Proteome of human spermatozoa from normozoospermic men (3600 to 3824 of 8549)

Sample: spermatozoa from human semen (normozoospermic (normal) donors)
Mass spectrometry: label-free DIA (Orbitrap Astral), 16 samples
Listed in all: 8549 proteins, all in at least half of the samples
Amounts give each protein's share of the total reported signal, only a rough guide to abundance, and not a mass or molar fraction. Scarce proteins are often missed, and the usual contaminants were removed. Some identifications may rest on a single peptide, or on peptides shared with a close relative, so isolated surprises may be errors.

| rank | gene | name | share (ppm) | detected in |
| --- | --- | --- | --- | --- |
| 3600 | AGT | Angiotensinogen | 26 | 16/16 |
| 3601 | MTHFR | Methylenetetrahydrofolate reductase (NADPH) | 26 | 16/16 |
| 3602 | PLSCR2 | Phospholipid scramblase 2 | 26 | 16/16 |
| 3603 | CLNS1A | Methylosome subunit pICln | 26 | 16/16 |
| 3604 | ARHGAP18 | Rho GTPase-activating protein 18 | 26 | 16/16 |
| 3605 | SIK3 | Serine/threonine-protein kinase SIK3 | 26 | 16/16 |
| 3606 | SMC6 | Structural maintenance of chromosomes protein 6 | 26 | 16/16 |
| 3607 | SMYD3 | Histone-lysine N-methyltransferase SMYD3 | 26 | 16/16 |
| 3608 | DNAJC5B | DnaJ homolog subfamily C member 5B | 26 | 16/16 |
| 3609 | RBP7 | Retinoid-binding protein 7 | 26 | 16/16 |
| 3610 | TESK2 | Dual specificity testis-specific protein kinase 2 | 26 | 16/16 |
| 3611 | FAM47C | Putative protein FAM47C | 26 | 16/16 |
| 3612 | UBQLNL | Ubiquilin-like protein | 26 | 16/16 |
| 3613 | CNIH1 | Protein cornichon homolog 1 | 25 | 16/16 |
| 3614 | TEX46 | Testis-expressed protein 46 | 25 | 16/16 |
| 3615 | VPS35L | VPS35 endosomal protein-sorting factor-like | 25 | 16/16 |
| 3616 | NPTX2 | Neuronal pentraxin-2 | 25 | 16/16 |
| 3617 | NCL | Nucleolin | 25 | 16/16 |
| 3618 | NLRP7 | NACHT, LRR and PYD domains-containing protein 7 | 25 | 16/16 |
| 3619 | UBAC2 | Ubiquitin-associated domain-containing protein 2 | 25 | 16/16 |
| 3620 | GNG10 | Guanine nucleotide-binding protein G(I)/G(S)/G(O) subunit gamma-10 | 25 | 16/16 |
| 3621 | DCAF1 | DDB1- and CUL4-associated factor 1 | 25 | 16/16 |
| 3622 | ATP6V0A2 | V-type proton ATPase 116 kDa subunit a 2 | 25 | 16/16 |
| 3623 | TOM1 | Target of Myb1 membrane trafficking protein | 25 | 16/16 |
| 3624 | AMZ2 | Archaemetzincin-2 | 25 | 16/16 |
| 3625 | CLSTN1 | Calsyntenin-1 | 25 | 16/16 |
| 3626 | STX2 | Syntaxin-2 | 25 | 16/16 |
| 3627 | STAM | Signal transducing adapter molecule 1 | 25 | 16/16 |
| 3628 | UBXN4 | UBX domain-containing protein 4 | 25 | 16/16 |
| 3629 | POC5 | Centrosomal protein POC5 | 25 | 16/16 |
| 3630 | VPS53 | Vacuolar protein sorting-associated protein 53 homolog | 25 | 16/16 |
| 3631 | RNASET2 | Ribonuclease T2 | 25 | 16/16 |
| 3632 | AMY1B/AMY1C/AMY1A | Alpha-amylase 1B | 25 | 16/16 |
| 3633 | TRIM28 | Transcription intermediary factor 1-beta | 25 | 16/16 |
| 3634 | B3GAT3 | Galactosylgalactosylxylosylprotein 3-beta-glucuronosyltransferase 3 | 25 | 16/16 |
| 3635 | NAA50 | N-alpha-acetyltransferase 50 | 25 | 16/16 |
| 3636 | SPATA31C1 | Spermatogenesis-associated protein 31C1 | 25 | 16/16 |
| 3637 | CPPED1 | Serine/threonine-protein phosphatase CPPED1 | 25 | 16/16 |
| 3638 | RAB22A | Ras-related protein Rab-22A | 25 | 16/16 |
| 3639 | NPIPB6 | Nuclear pore complex-interacting protein family member B6 | 25 | 16/16 |
| 3640 | PRPF8 | Pre-mRNA-processing-splicing factor 8 | 25 | 16/16 |
| 3641 | TNFAIP2 | Tumor necrosis factor alpha-induced protein 2 | 25 | 16/16 |
| 3642 | RUFY3 | Protein RUFY3 | 25 | 16/16 |
| 3643 | PRKAA2 | 5'-AMP-activated protein kinase catalytic subunit alpha-2 | 25 | 16/16 |
| 3644 | ITGAX | Integrin alpha-X | 25 | 16/16 |
| 3645 | ADAM10 | Disintegrin and metalloproteinase domain-containing protein 10 | 25 | 16/16 |
| 3646 | ITPK1 | Inositol-tetrakisphosphate 1-kinase | 25 | 16/16 |
| 3647 | G3BP1 | Ras GTPase-activating protein-binding protein 1 | 25 | 16/16 |
| 3648 | ACY1 | Aminoacylase-1 | 25 | 16/16 |
| 3649 | PRP4K | Serine/threonine-protein kinase PRP4 homolog | 25 | 16/16 |
| 3650 | POLR2C | DNA-directed RNA polymerase II subunit RPB3 | 25 | 16/16 |
| 3651 | CCDC168 | Leucine-rich repeat transmembrane protein CCDC168 | 25 | 16/16 |
| 3652 | ALDH1L1 | Cytosolic 10-formyltetrahydrofolate dehydrogenase | 25 | 16/16 |
| 3653 | EPHA5 | Ephrin type-A receptor 5 | 25 | 16/16 |
| 3654 | MAP2K6 | Dual specificity mitogen-activated protein kinase kinase 6 | 25 | 16/16 |
| 3655 | CEACAM7 | Cell adhesion molecule CEACAM7 | 25 | 14/16 |
| 3656 | VPS33A | Vacuolar protein sorting-associated protein 33A | 25 | 16/16 |
| 3657 | CPB1 | Carboxypeptidase B | 25 | 16/16 |
| 3658 | PRRC1 | Protein PRRC1 | 25 | 16/16 |
| 3659 | NDUFA6 | NADH dehydrogenase [ubiquinone] 1 alpha subcomplex subunit 6 | 25 | 16/16 |
| 3660 | HLA-DRA | HLA class II histocompatibility antigen, DR alpha chain | 25 | 16/16 |
| 3661 | WDR81 | WD repeat-containing protein 81 | 25 | 16/16 |
| 3662 | SEC24C | Protein transport protein Sec24C | 25 | 16/16 |
| 3663 | LRP1 | Prolow-density lipoprotein receptor-related protein 1 | 25 | 16/16 |
| 3664 | HECTD4 | Probable E3 ubiquitin-protein ligase HECTD4 | 25 | 16/16 |
| 3665 | PHYHIPL | Phytanoyl-CoA hydroxylase-interacting protein-like | 25 | 16/16 |
| 3666 | EEF1AKMT4 | EEF1A lysine methyltransferase 4 | 25 | 16/16 |
| 3667 | LFNG | Beta-1,3-N-acetylglucosaminyltransferase lunatic fringe | 25 | 16/16 |
| 3668 | MAP1LC3A | Microtubule-associated protein 1 light chain 3 alpha | 25 | 16/16 |
| 3669 | HR | Lysine-specific demethylase hairless | 25 | 14/16 |
| 3670 | APOOL | MICOS complex subunit MIC27 | 25 | 16/16 |
| 3671 | CHCHD4 | Mitochondrial intermembrane space import and assembly protein 40 | 25 | 16/16 |
| 3672 | TFCP2 | Alpha-globin transcription factor CP2 | 25 | 16/16 |
| 3673 | AGK | Acylglycerol kinase, mitochondrial | 25 | 16/16 |
| 3674 | PDPK1 | 3-phosphoinositide-dependent protein kinase 1 | 25 | 16/16 |
| 3675 | CD74 | HLA class II histocompatibility antigen gamma chain | 25 | 16/16 |
| 3676 | GAK | Cyclin-G-associated kinase | 25 | 16/16 |
| 3677 | ATM | Serine-protein kinase ATM | 25 | 16/16 |
| 3678 | HNRNPH2 | Heterogeneous nuclear ribonucleoprotein H2 | 25 | 16/16 |
| 3679 | DOCK5 | Dedicator of cytokinesis protein 5 | 25 | 16/16 |
| 3680 | NIT2 | Omega-amidase NIT2 | 25 | 16/16 |
| 3681 | EIF2A | Eukaryotic translation initiation factor 2A | 25 | 16/16 |
| 3682 | ARPIN | Arpin | 25 | 16/16 |
| 3683 | NWD1 | NACHT domain- and WD repeat-containing protein 1 | 25 | 16/16 |
| 3684 | CORO1C | Coronin-1C | 25 | 16/16 |
| 3685 | CFAP74 | Cilia- and flagella-associated protein 74 | 25 | 16/16 |
| 3686 | TRNT1 | CCA tRNA nucleotidyltransferase 1, mitochondrial | 25 | 16/16 |
| 3687 | SLC38A7 | Sodium-coupled neutral amino acid transporter 7 | 25 | 16/16 |
| 3688 | HACE1 | E3 ubiquitin-protein ligase HACE1 | 25 | 16/16 |
| 3689 | CERS3 | Ceramide synthase 3 | 25 | 16/16 |
| 3690 | CHMP2A | Charged multivesicular body protein 2a | 25 | 16/16 |
| 3691 | DRG1 | Developmentally-regulated GTP-binding protein 1 | 25 | 16/16 |
| 3692 | ACTL6A | Actin-like protein 6A | 24 | 16/16 |
| 3693 | LEMD2 | LEM domain-containing protein 2 | 24 | 16/16 |
| 3694 | POMGNT1 | Protein O-linked-mannose beta-1,2-N-acetylglucosaminyltransferase 1 | 24 | 16/16 |
| 3695 | S100A14 | Protein S100-A14 | 24 | 16/16 |
| 3696 | SMIM7 | Small integral membrane protein 7 | 24 | 16/16 |
| 3697 | EPN1 | Epsin-1 | 24 | 16/16 |
| 3698 | UBE2D1/UBE2D4 | Ubiquitin-conjugating enzyme E2 D1 | 24 | 16/16 |
| 3699 | ROCK1 | Rho-associated protein kinase 1 | 24 | 16/16 |
| 3700 | PABPC4 | Polyadenylate-binding protein 4 | 24 | 16/16 |
| 3701 | KIF1A | Kinesin-like protein KIF1A | 24 | 16/16 |
| 3702 | ZDHHC13 | Palmitoyltransferase ZDHHC13 | 24 | 16/16 |
| 3703 | SERPINF1 | Pigment epithelium-derived factor | 24 | 16/16 |
| 3704 | TCTN3 | Tectonic-3 | 24 | 16/16 |
| 3705 | EEA1 | Early endosome antigen 1 | 24 | 16/16 |
| 3706 | DCAKD | Dephospho-CoA kinase domain-containing protein | 24 | 16/16 |
| 3707 | CAMK1D | Calcium/calmodulin-dependent protein kinase type 1D | 24 | 16/16 |
| 3708 | OSCP1 | Protein OSCP1 | 24 | 16/16 |
| 3709 | CROCC2 | Ciliary rootlet coiled-coil protein 2 | 24 | 16/16 |
| 3710 | CTNNA1 | Catenin alpha-1 | 24 | 16/16 |
| 3711 | MTMR2 | Phosphatidylinositol-3,5-bisphosphate 3-phosphatase MTMR2 | 24 | 16/16 |
| 3712 | SEPTIN5 | Septin-5 | 24 | 16/16 |
| 3713 | TBC1D8B | TBC1 domain family member 8B | 24 | 16/16 |
| 3714 | TMEM191B | Transmembrane protein 191B | 24 | 16/16 |
| 3715 | GARIN2 | Golgi-associated RAB2 interactor protein 2 | 24 | 16/16 |
| 3716 | BBOF1 | Basal body-orientation factor 1 | 24 | 16/16 |
| 3717 | HLA-DRB1 | HLA class II histocompatibility antigen, DRB1 beta chain | 24 | 16/16 |
| 3718 | DTWD2 | tRNA-uridine aminocarboxypropyltransferase 2 | 24 | 16/16 |
| 3719 | TRIM8 | E3 ubiquitin-protein ligase TRIM8 | 24 | 16/16 |
| 3720 | LRRC43 | Leucine-rich repeat-containing protein 43 | 24 | 16/16 |
| 3721 | SNRNP200 | U5 small nuclear ribonucleoprotein 200 kDa helicase | 24 | 16/16 |
| 3722 | FUT11 | GDP-fucose protein O-fucosyltransferase 4 | 24 | 16/16 |
| 3723 | RRAS | Ras-related protein R-Ras | 24 | 16/16 |
| 3724 | LRRFIP2 | Leucine-rich repeat flightless-interacting protein 2 | 24 | 16/16 |
| 3725 | OS9 | Protein OS-9 | 24 | 16/16 |
| 3726 | MYO5B | Unconventional myosin-Vb | 24 | 16/16 |
| 3727 | PAFAH2 | Platelet-activating factor acetylhydrolase 2, cytoplasmic | 24 | 16/16 |
| 3728 | EMC7 | Endoplasmic reticulum membrane protein complex subunit 7 | 24 | 16/16 |
| 3729 | FAH | Fumarylacetoacetase | 24 | 16/16 |
| 3730 | FER | Tyrosine-protein kinase Fer | 24 | 16/16 |
| 3731 | PIGR | Polymeric immunoglobulin receptor | 24 | 16/16 |
| 3732 | SQOR | Sulfide:quinone oxidoreductase, mitochondrial | 24 | 16/16 |
| 3733 | DOCK7 | Dedicator of cytokinesis protein 7 | 24 | 16/16 |
| 3734 | FAM47A | Protein FAM47A | 24 | 16/16 |
| 3735 | LAMTOR4 | Ragulator complex protein LAMTOR4 | 24 | 16/16 |
| 3736 | DNAJC9 | DnaJ homolog subfamily C member 9 | 24 | 16/16 |
| 3737 | IRGQ | Immunity-related GTPase family Q protein | 24 | 16/16 |
| 3738 | AAMP | Angio-associated migratory cell protein | 24 | 16/16 |
| 3739 | ADGRG2 | Adhesion G-protein coupled receptor G2 | 24 | 16/16 |
| 3740 | TMPO | Lamina-associated polypeptide 2, isoforms beta/gamma | 24 | 16/16 |
| 3741 | PHKA1 | Phosphorylase b kinase regulatory subunit alpha, skeletal muscle isoform | 24 | 16/16 |
| 3742 | STPG4 | Protein STPG4 | 24 | 16/16 |
| 3743 | SNF8 | Vacuolar-sorting protein SNF8 | 24 | 16/16 |
| 3744 | VWA3B | von Willebrand factor A domain-containing protein 3B | 24 | 16/16 |
| 3745 | CROT | Peroxisomal carnitine O-octanoyltransferase | 24 | 16/16 |
| 3746 | ENTR1 | Endosome-associated-trafficking regulator 1 | 24 | 16/16 |
| 3747 | C11orf42 | Uncharacterized protein C11orf42 | 24 | 16/16 |
| 3748 | NMRK1 | Nicotinamide riboside kinase 1 | 24 | 16/16 |
| 3749 | TAOK1 | Serine/threonine-protein kinase TAO1 | 24 | 16/16 |
| 3750 | KIF3A | Kinesin-like protein KIF3A | 24 | 16/16 |
| 3751 | MAEL | Protein maelstrom homolog | 24 | 16/16 |
| 3752 | AKR1E2 | 1,5-anhydro-D-fructose reductase | 24 | 16/16 |
| 3753 | B9D2 | B9 domain-containing protein 2 | 24 | 16/16 |
| 3754 | ACP2 | Lysosomal acid phosphatase | 24 | 16/16 |
| 3755 | TMEM222 | Transmembrane protein 222 | 24 | 16/16 |
| 3756 | MT-ND5 | NADH-ubiquinone oxidoreductase chain 5 | 24 | 16/16 |
| 3757 | ESYT1 | Extended synaptotagmin-1 | 24 | 16/16 |
| 3758 | SIGMAR1 | Sigma non-opioid intracellular receptor 1 | 24 | 16/16 |
| 3759 | XPNPEP3 | Xaa-Pro aminopeptidase 3 | 24 | 16/16 |
| 3760 | MTMR12 | Myotubularin-related protein 12 | 24 | 16/16 |
| 3761 | NAA11 | N-alpha-acetyltransferase 11 | 24 | 16/16 |
| 3762 | SYAP1 | Synapse-associated protein 1 | 24 | 16/16 |
| 3763 | RAP2A | Ras-related protein Rap-2a | 24 | 16/16 |
| 3764 | HBZ | Hemoglobin subunit zeta | 24 | 16/16 |
| 3765 | NT5C | 5'(3')-deoxyribonucleotidase, cytosolic type | 24 | 16/16 |
| 3766 | DDI2 | Protein DDI1 homolog 2 | 24 | 16/16 |
| 3767 | PLS1 | Plastin-1 | 24 | 16/16 |
| 3768 | GNG12 | Guanine nucleotide-binding protein G(I)/G(S)/G(O) subunit gamma-12 | 24 | 16/16 |
| 3769 | SIRT2 | NAD-dependent protein deacetylase sirtuin-2 | 24 | 16/16 |
| 3770 | HNRNPF | Heterogeneous nuclear ribonucleoprotein F | 24 | 16/16 |
| 3771 | LRWD1 | Leucine-rich repeat and WD repeat-containing protein 1 | 24 | 16/16 |
| 3772 | DDX20 | Probable ATP-dependent RNA helicase DDX20 | 24 | 16/16 |
| 3773 | APCDD1 | Protein APCDD1 | 23 | 16/16 |
| 3774 | H2AP | Huntingtin-interacting protein M | 23 | 15/16 |
| 3775 | PRKD2 | Serine/threonine-protein kinase D2 | 23 | 16/16 |
| 3776 | AHNAK | Neuroblast differentiation-associated protein AHNAK | 23 | 16/16 |
| 3777 | AFG2A | ATPase family gene 2 protein homolog A | 23 | 16/16 |
| 3778 | PUM1 | Pumilio homolog 1 | 23 | 16/16 |
| 3779 | P2RX2 | P2X purinoceptor 2 | 23 | 15/16 |
| 3780 | ARHGEF37 | Rho guanine nucleotide exchange factor 37 | 23 | 16/16 |
| 3781 | TSGA13 | Testis-specific gene 13 protein | 23 | 15/16 |
| 3782 | COMMD4 | COMM domain-containing protein 4 | 23 | 16/16 |
| 3783 | XRN1 | 5'-3' exoribonuclease 1 | 23 | 16/16 |
| 3784 | HAX1 | HCLS1-associated protein X-1 | 23 | 16/16 |
| 3785 | C8orf82 | UPF0598 protein C8orf82 | 23 | 16/16 |
| 3786 | MCM7 | DNA replication licensing factor MCM7 | 23 | 16/16 |
| 3787 | DOCK9 | Dedicator of cytokinesis protein 9 | 23 | 16/16 |
| 3788 | DPYSL2 | Dihydropyrimidinase-related protein 2 | 23 | 16/16 |
| 3789 | TCAF2 | TRPM8 channel-associated factor 2 | 23 | 16/16 |
| 3790 | LDHAL6A | L-lactate dehydrogenase A-like 6A | 23 | 16/16 |
| 3791 | UCKL1 | Uridine-cytidine kinase-like 1 | 23 | 16/16 |
| 3792 | SLC36A1 | Proton-coupled amino acid transporter 1 | 23 | 16/16 |
| 3793 | CUL1 | Cullin-1 | 23 | 16/16 |
| 3794 | LSR | Lipolysis-stimulated lipoprotein receptor | 23 | 16/16 |
| 3795 | POMT1 | Protein O-mannosyl-transferase 1 | 23 | 16/16 |
| 3796 | ZNF483 | Zinc finger protein 483 | 23 | 15/16 |
| 3797 | TCN1 | Transcobalamin-1 | 23 | 15/16 |
| 3798 | TTR | Transthyretin | 23 | 16/16 |
| 3799 | TBCA | Tubulin-specific chaperone A | 23 | 16/16 |
| 3800 | LSM12 | Protein LSM12 | 23 | 16/16 |
| 3801 | CCDC6 | Coiled-coil domain-containing protein 6 | 23 | 16/16 |
| 3802 | TSC1 | Hamartin | 23 | 16/16 |
| 3803 | EFEMP2 | EGF-containing fibulin-like extracellular matrix protein 2 | 23 | 16/16 |
| 3804 | RPE | Ribulose-phosphate 3-epimerase | 23 | 16/16 |
| 3805 | TPRKB | EKC/KEOPS complex subunit TPRKB | 23 | 16/16 |
| 3806 | COG1 | Conserved oligomeric Golgi complex subunit 1 | 23 | 16/16 |
| 3807 | RHOT2 | Mitochondrial Rho GTPase 2 | 23 | 16/16 |
| 3808 | TRAM2 | Translocating chain-associated membrane protein 2 | 23 | 16/16 |
| 3809 | CES5A | Carboxylesterase 5A | 23 | 16/16 |
| 3810 | RPS6KA4 | Ribosomal protein S6 kinase alpha-4 | 23 | 14/16 |
| 3811 | OAS2 | 2'-5'-oligoadenylate synthase 2 | 23 | 16/16 |
| 3812 | ARL6IP5 | PRA1 family protein 3 | 23 | 16/16 |
| 3813 | ARFGAP1 | ADP-ribosylation factor GTPase-activating protein 1 | 23 | 16/16 |
| 3814 | TMEM168 | Transmembrane protein 168 | 23 | 16/16 |
| 3815 | ANKS1A | Ankyrin repeat and SAM domain-containing protein 1A | 23 | 16/16 |
| 3816 | GOLGA6L10/GOLGA6L19 | Golgin subfamily A member 6-like protein 10 | 23 | 16/16 |
| 3817 | SMN1 | Survival motor neuron protein | 23 | 16/16 |
| 3818 | QPCT | Glutaminyl-peptide cyclotransferase | 23 | 16/16 |
| 3819 | ITFG1 | T-cell immunomodulatory protein | 23 | 16/16 |
| 3820 | FBXW5 | F-box/WD repeat-containing protein 5 | 23 | 16/16 |
| 3821 | GTSF1L | Gametocyte-specific factor 1-like | 23 | 16/16 |
| 3822 | ELP6 | Elongator complex protein 6 | 23 | 16/16 |
| 3823 | YJEFN3 | YjeF N-terminal domain-containing protein 3 | 23 | 16/16 |
| 3824 | SPATA45 | Spermatogenesis-associated protein 45 | 23 | 16/16 |